Dihydroxyacetone phosphate acyltransferase (Gnpat), Mus musculus

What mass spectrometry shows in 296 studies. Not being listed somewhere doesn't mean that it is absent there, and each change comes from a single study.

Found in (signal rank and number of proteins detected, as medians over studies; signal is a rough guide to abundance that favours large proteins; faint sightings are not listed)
- gonadal adipose tissue — #640 of 6400 (1 study)
- NSC-34 cells — #1200 of 6300 (1 study)
- cardiomyocytes — #1200 of 5800 (2 studies, 1100 to 1300)
- gonadal white adipocytes — #1500 of 7600 (1 study)
- cortical astrocytes — #1400 of 6500 (1 study)
- ML-1 cells — #1500 of 7000 (1 study)
- heart left ventricle — #1200 of 4600 (4 studies, 630 to 2700)
- lung adenocarcinoma cells — #1400 of 5500 (1 study)
- sperm — #1300 of 4200 (3 studies, 1200 to 1400)
- small intestine — #1400 of 5200 (1 study)
- KP-1 cells — #1200 of 3600 (1 study)
- N9 microglia — #1600 of 6300 (1 study)
- stomach — #1800 of 7100 (1 study)
- KPK cells — #1400 of 3700 (1 study)
- lung fibroblasts — #2000 of 7100 (1 study)
- subcutaneous adipose tissue — #1900 of 6200 (2 studies, 1500 to 2300)
- diaphragm — #2000 of 6100 (1 study)
- visceral adipose tissue — #2000 of 6300 (2 studies, 1400 to 2700)
- oocytes and preimplantation embryos — #1300 of 2600 (1 study)
- heart — #1800 of 4400 (22 studies, middle half 1200 to 2200)
- subcutaneous white adipose tissue — #2100 of 6100 (3 studies, 720 to 3800)
- testis — #2100 of 5900 (7 studies, 1200 to 2900)
- large intestine — #2300 of 7300 (1 study)
- Th2 cells — #2300 of 7200 (2 studies, 1900 to 2700)
- adipose tissue — #2200 of 6500 (1 study)
- kidney tubules — #2300 of 6100 (2 studies, 1900 to 2700)
- skeletal muscle — #1800 of 3600 (5 studies, 920 to 4300)
- B cells — #2400 of 6800 (2 studies, 1400 to 3500)
- oocytes — #1800 of 3600 (3 studies, 1300 to 1900)
- full-grown oocytes — #1800 of 3800 (2 studies, 1800 to 1900)
- colon epithelium (Mus musculus with Citrobacter rodentium) — #2400 of 6300 (1 study)
- morula — #2000 of 4300 (2 studies, 1000 to 3000)
- primary neurons — #3000 of 9200 (1 study)
- MutuDC cells — #2500 of 6400 (1 study)
- epididymal white adipose tissue — #2300 of 5500 (4 studies, 1200 to 2700)
- right ventricle — #2200 of 4900 (3 studies, 2000 to 2500)
- C2C12 myotubes — #2300 of 5300 (2 studies, 2100 to 2500)
- Ba/F3 cells — #2300 of 4900 (1 study)
- hepatocytes — #2700 of 7100 (2 studies, 1500 to 4000)
- embryo head — #2800 of 7400 (1 study)
- bone marrow neutrophils — #2100 of 4200 (1 study)
- activated B cells — #2900 of 7800 (2 studies, 1600 to 4200)
- retinal progenitor cells — #2300 of 4700 (1 study)
- 1-cell embryo — #1700 of 2500 (1 study)
- podocytes — #2900 of 7400 (1 study)
- soleus muscle — #2300 of 4900 (4 studies, 2000 to 2600)
- tendon — #2000 of 3600 (1 study)
- spleen B cells — #2600 of 5900 (2 studies)
- bone marrow inflammatory monocytes — #2800 of 6700 (1 study)
- spinal cord stem cell cultures — #2400 of 4900 (1 study)
- 8-cell embryo — #2200 of 3900 (2 studies, 1400 to 2900)
- colon epithelial cells — #2900 of 6800 (3 studies, 2800 to 4400)
- left ventricle — #2400 of 4900 (4 studies, 2100 to 2600)
- kidney — #2700 of 5900 (16 studies, middle half 2200 to 3000)
- hypothalamus — #3000 of 7100 (3 studies, 2700 to 4200)
- 4-cell embryo — #2100 of 3600 (2 studies, 1400 to 2900)
- anterior presomitic mesoderm — #3100 of 7500 (1 study)
- heart infarct border zone — #2000 of 2900 (1 study)
- posterior presomitic mesoderm — #3100 of 7400 (1 study)
- retina — #3100 of 7300 (1 study)
- brown adipose tissue — #2500 of 4700 (7 studies, 1600 to 3000)
- hippocampus — #3200 of 7700 (3 studies, 2400 to 5300)
- forebrain — #3200 of 7600 (1 study)
- bone marrow — #3200 of 7600 (2 studies, 1800 to 4600)
- somites — #3200 of 7500 (1 study)
- spleen — #3400 of 8500 (4 studies, 2200 to 6000)
- hepatoma cells — #3500 of 8600 (1 study)
- gastric epithelial cells — #2500 of 4400 (1 study)
- alveolar type 2 cells — #2300 of 3700 (1 study)
- head — #2900 of 5800 (1 study)
- dorsal root ganglion — #3400 of 7900 (3 studies, 2500 to 3500)
- embryo — #2800 of 5400 (2 studies, 2800 to 2900)
- granulosa cells — #2200 of 3200 (1 study)
- MII oocytes — #2800 of 5200 (3 studies, 1500 to 3500)
- gastruloids — #2800 of 5000 (1 study)
- left atrium — #2900 of 5300 (2 studies, 2600 to 3100)
- liver — #3100 of 6200 (24 studies, middle half 2500 to 3500)
- naive CD4+ T cells — #2400 of 3800 (1 study)
- round spermatids — #3100 of 6100 (2 studies, 2700 to 3500)
- CD4+ T cells — #3400 of 7100 (6 studies, 2900 to 4400)
- γδT17 cells — #3100 of 6100 (1 study)
- embryonic stem cells — #3000 of 5500 (14 studies, middle half 2200 to 3200)
- late 2-cell embryo — #2900 of 5200 (2 studies, 2600 to 3200)
- spinal cord macrophages — #3700 of 8400 (1 study)
- pluripotent stem cells — #3400 of 7000 (1 study)
- right atrium — #3000 of 5500 (2 studies, 2700 to 3400)
- blood progenitor cells — #3700 of 8300 (1 study)
- B16-F10 cells — #3500 of 7400 (1 study)
- cerebral cortex — #3800 of 8600 (1 study)
- cortex — #3400 of 6700 (1 study)
- ovary — #3500 of 6900 (2 studies, 2900 to 4000)
- LLC cells — #3100 of 5500 (1 study)
- sciatic nerve — #3500 of 7000 (3 studies, 2800 to 4500)
- cancer-associated fibroblasts — #3100 of 5500 (1 study)
- primary myoblasts — #3000 of 5000 (2 studies, 2800 to 3300)
- spermatocytes — #3600 of 7000 (1 study)
- cortical neurons — #3600 of 6900 (3 studies, 2300 to 4100)
- glomeruli — #4300 of 9700 (1 study)
- activated CD4+ T cells — #3000 of 4800 (1 study)
- lymph node T cells — #3600 of 7000 (1 study)
- BV-2 cells — #3400 of 6200 (3 studies, 2400 to 4000)
- striatum — #3900 of 8300 (2 studies, 3500 to 4400)
- mini-oocytes — #3400 of 6000 (1 study)
- Neuro-2a cells — #3700 of 7200 (2 studies, 2600 to 4800)
- lung — #3600 of 6800 (10 studies, middle half 3000 to 3900)
- LM3 cells — #3300 of 5800 (1 study)
- cytotoxic T cells — #3600 of 6700 (4 studies, 3000 to 4500)
- hematopoietic progenitor cells — #3600 of 6600 (1 study)
- NIH-3T3 cells — #3600 of 6800 (1 study)
- brain — #3700 of 7200 (12 studies, middle half 2000 to 4000)
- late 1-cell embryo — #3200 of 5200 (2 studies, 2900 to 3500)
- lung neutrophils — #2900 of 4200 (1 study)
- liver-recruited macrophages — #3100 of 4600 (1 study)
- microglia — #3800 of 7200 (4 studies, 3200 to 6700)
- hippocampal neurons — #4000 of 8000 (1 study)
- bone marrow-derived macrophages — #3800 of 7100 (4 studies, 3000 to 5100)
- peritoneal mast cells — #3100 of 4700 (1 study)
- splenic red pulp macrophages — #3700 of 6400 (1 study)
- MIN6 cells — #4200 of 8300 (1 study)
- neocortex — #3300 of 5100 (1 study)
- T cells — #3800 of 6800 (2 studies, 3400 to 4200)
- spermatogonia — #4000 of 7300 (1 study)
- embryonic fibroblasts — #3900 of 6900 (12 studies, middle half 3700 to 4300)
- blood myeloid cells — #3700 of 6000 (1 study)
- pancreatic epithelial cells — #3500 of 5400 (1 study)
- thalamus — #4500 of 8800 (1 study)
- immortalized bone marrow-derived macrophages — #3800 of 6300 (1 study)
- fibroblasts — #4300 of 7900 (1 study)
- CD8+ T cells — #4100 of 7100 (7 studies, 660 to 4500)
- IMG microglial cells — #4300 of 7700 (2 studies, 3700 to 4800)
- intestinal epithelial cells — #4200 of 7300 (1 study)
- nucleus accumbens — #3600 of 5400 (1 study)
- B16 cells — #3700 of 5600 (1 study)
- J774A.1 cells — #4000 of 5900 (1 study)
- cultured microglia — #4300 of 7000 (1 study)
- pancreatic islets — #4900 of 8500 (2 studies, 4300 to 5400)
- CGR8 cells — #4100 of 6000 (1 study)
- Th17 cells — #4100 of 6000 (1 study)
- tenocytes — #4200 of 6200 (1 study)
- brain endothelial cells — #4600 of 7200 (1 study)
- muscle stem cells — #4500 of 6900 (1 study)
- C2C12 cells — #4700 of 7200 (1 study)
- peritoneal macrophages — #4600 of 6800 (1 study)
- liver sinusoidal endothelial cells — #4600 of 6500 (1 study)
- cerebellum — #4700 of 6900 (1 study)
- kidney glomerulus — #5400 of 8800 (1 study)
- thymus — #5300 of 8000 (1 study)
- thoracic aorta — #5400 of 7900 (1 study)
- intestine — #5600 of 8000 (1 study)
- colon — #6200 of 9400 (2 studies, 5800 to 6500)

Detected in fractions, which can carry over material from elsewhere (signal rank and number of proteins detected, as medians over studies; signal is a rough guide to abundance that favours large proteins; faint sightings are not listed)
- brown adipose tissue, mitochondria — #630 of 4300 (1 study)
- lung, integral membranes — #450 of 2200 (1 study)
- lung, extracellular vesicles — #540 of 2600 (1 study)
- heart left ventricle, soluble fraction — #1000 of 5500 (1 study)
- bone marrow, membranes — #1400 of 8900 (1 study)
- mesothelial cells, membranes — #1600 of 6000 (1 study)

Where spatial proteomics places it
- peroxisome — E14TG2a cells
- mitochondrion (UniProt gives peroxisome) — liver

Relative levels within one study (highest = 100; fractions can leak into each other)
- right ventricle 100, left ventricle 72, left atrium 49, right atrium 40
- kidney 100, liver 45, brain 36
- kidney 100, liver 51, brain 46
- gonadal adipose tissue 100, subcutaneous white adipose tissue 80, skeletal muscle 73, kidney 62, down to large intestine 18
- dorsal spinal cord 100, dorsal root ganglion 71, sciatic nerve 32, paw skin 15
- fractions of 4T1 cells: 2800 g pellet 100, blebbisomes 42, motile vesicles 38, large extracellular vesicles 26, down to small extracellular vesicles 2

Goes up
- adipocyte-derived extracellular vesicles from epididymal white adipose tissue of male C57BL/6J mice, isolated by ultracentrifugation | obese vs lean mice, ultracentrifugation-isolated AdEVs | 1.6x (n=4)
- primary B cells from mouse lymph nodes, activated in culture | rapamycin vs no rapamycin, both with anti-IgM + anti-CD40 + IL-4 | 2.2x (n=3)
- brown adipose tissue of mice | Emc3 knockout vs floxed control | 1.7x (n=3)
- EpCAM+ colonic epithelial cells sorted from distal colon of C57BL/6 mice | wild-type C. rodentium-attached cells (6 dpi) vs uninfected | 1.4x (n=3)
- EpCAM+ colonic epithelial cells sorted from distal colon of C57BL/6 mice | CRM12 C. rodentium-attached cells (6 dpi) vs uninfected | 1.5x (n=3)
- mouse embryonic fibroblasts and early iPSC colonies during reprogramming with Yamanaka factors | CYLD-deficient vs wild-type, day 4 of reprogramming | 1.6x (n=3)
- mouse embryonic stem cells (E14TG2a) differentiated towards epiblast-like cells | 48 h of epiblast-like cell induction vs untreated | 1.7x (n=4)
- mouse embryonic stem cells (E14TG2a) differentiated towards epiblast-like cells | 72 h of epiblast-like cell induction vs untreated | 1.9x (n=4)
- mouse E14Tg2a embryonic stem cells | epiblast-like stem cells (72 h) vs 2iL ground state | 1.7x (n=3)
- gastrocnemius muscle of adult male mice | fish-oil omega-3 diet vs control high-fat diet, in muscle-specific Taz knockout | 1.7x (n=5)
- intestinal epithelial cells isolated from the colon of mice | wild-type Citrobacter rodentium infection vs uninfected | 1.3x (n=2)
- cytoplasmic fraction of livers from 3-month-old C57BL/6 mice | hepatocyte-specific Atg7 knockout vs control | 2x
- cytoplasmic fraction of livers from 3-month-old C57BL/6 mice | hepatocyte Atg7 knockout with p62 S351A vs control | 2.3x
- distant normal liver tissue of mice with hepatocellular carcinoma | HCC recurrence vs no recurrence | 1.9x (n=7)
- oocytes isolated from mouse ovaries | postnatal day 5 vs day 2 | 3.8x (n=6)
- sorted male germ cells from mouse testis | zygotene vs leptotene spermatocytes | 2x (n=3)
- subcutaneous white adipose tissue of adult male C57BL/6 mice | high-fat diet vs control diet | 2.1x (n=6)
- subcutaneous white adipose tissue of adult male C57BL/6 mice | high-fat diet in low responders vs control diet | 1.9x (n=5)
- subcutaneous white adipose tissue of male C57BL/6J mice | cold (5 °C) vs thermoneutral (30 °C), 3 weeks | 1.8x (n=5)
- visceral white adipose tissue of adult male C57BL/6 mice | high-fat diet in low responders vs control diet | 1.6x (n=6)

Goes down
- primary B cells from mouse lymph nodes | activated vs naive | 2.2x (n=3)
- blastocysts from C57BL/6J female x PWK/PhJ male mice, cultured in vitro from 8-cell embryos vs full-grown oocytes of C57BL/6J female mice | blastocyst vs full-grown oocyte | quantified only in Full-grown oocyte (n=2)
- C2C12 mouse myotubes | sorafenib vs DMSO | 2x (n=3)
- in vitro activated cytotoxic T lymphocytes from mouse, maintained in IL-2 | Usp30 knockout vs wild type, both restimulated with anti-CD3 for 4.5 h plus cycloheximide | 1.5x (n=4)
- epididymal visceral white adipose tissue of mice | 4 weeks high-fat diet then 4 weeks chow vs 8 weeks regular chow | quantified only in chow 8 wk (n=5)
- medium conditioned for 24 h by gonadal white adipose tissue adipocytes from high-fat-diet-fed mice | medium from Atg7 knockout adipocytes vs medium from wild type adipocytes, both on high-fat diet | 1.8x (n=4)
- mini-gut organoids grown from mouse Lgr5+ intestinal stem cells in Matrigel | differentiated enterocyte-like state (Wnt inhibition with IWP-2) vs crypt-like state (Wnt stimulation with CHIR99021) | 1.6x (n=3)
- mini-gut organoids grown in Matrigel from mouse Lgr5+ intestinal stem cells | differentiated (Wnt inhibition, IWP-2) vs crypt-like (Wnt stimulation, CHIR99021) | 1.7x (n=3)
- kidney of adult mice | unilateral ureteral obstruction vs sham operation | 2.9x (n=5)
- Slc33a1 knockout KPK mouse lung cancer cells | Slc33a1 knockout with empty vector vs Slc33a1 cDNA add-back | 1.4x (n=3)
- leukemia stem cell-enriched GFP+Kit+ bone marrow cells from mice transplanted with LSK cells transduced with an oncogene | AML1-ETO-driven vs MLL-AF9-driven leukemia | 2.2x (n=4)
- mitochondria isolated from liver of adult C3H/HeJ mice | DEN-induced tumor vs saline-treated liver | 2x (n=8)
- liver of adult male CD2F1 mice | C26 tumour-bearing cachexia vs PBS control, both vehicle-treated | 1.7x (n=4)
- cultured primary mouse mast cells | IgE and IL-4 vs untreated | 1.9x (n=4)
- mouse MBEC4 brain microvascular endothelial cells | low arginine vs normal arginine medium, both with GCN2iB | 1.5x (n=3)
- oocyte-like cells (mini-oocytes) induced in culture from mouse embryonic stem cells vs fully grown oocytes collected from ovaries of mice | 4F mini-oocytes (day 21) vs in vivo fully grown oocytes | 3.3x (n=3)
- oocyte-like cells (mini-oocytes) induced in culture from mouse embryonic stem cells vs fully grown oocytes collected from ovaries of mice | 8F mini-oocytes (day 21) vs in vivo fully grown oocytes | 3x (n=3)
- neocortex lysate of CD-1 mice | E15.5 vs E14 | 1.5x (n=3)
- right ventricle of adult mice | chronic hypoxia vs standard chow diet (normoxia) | 1.5x (n=4)
- sciatic nerve of C57BL/6J mice | 14-week-old vs 4-week-old females | 1.8x (n=3)

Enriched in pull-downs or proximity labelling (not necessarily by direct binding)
- anti-FLAG pull-downs from cultured mouse primary neurons | FLAG-Egr1-uORF pull-down vs NIF control pull-down, without cLTP | 6.1x (n=3)
- anti-FLAG pull-downs from cultured mouse primary neurons | FLAG-Egr1-uORF pull-down vs NIF control pull-down, with 1 h cLTP | quantified only in uORF cLTP (n=3)

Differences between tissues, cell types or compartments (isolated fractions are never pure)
- extracellular vesicles from mouse 4T1 breast cancer cells | MoVes vs small EVs | 16x higher (n=3)
- Mus musculus | kidney vs brain | 2.7x higher (n=2)
- Mus musculus | kidney vs brain | 2.2x higher (n=2)
- Mus musculus | sorted mast cells vs total peritoneal exudate cells | 5.8x higher (n=6)
- heart tissue of mice | right atrium vs right ventricle | 2.5x lower (n=3)

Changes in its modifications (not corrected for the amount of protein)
- Y24 phosphorylation (P98192): mouse 3T3-L1 adipocytes differentiated in culture | chronic insulin vs untreated, both insulin-stimulated | 1.8x lower (n=4)
- Y24 phosphorylation (P98192): mouse 3T3-L1 adipocytes differentiated in culture | TNF vs untreated, both insulin-stimulated | 2.2x lower (n=4)
- Y24 phosphorylation (P98192): mouse 3T3-L1 adipocytes differentiated in culture | TNF vs untreated, both unstimulated | 2.6x lower (n=4)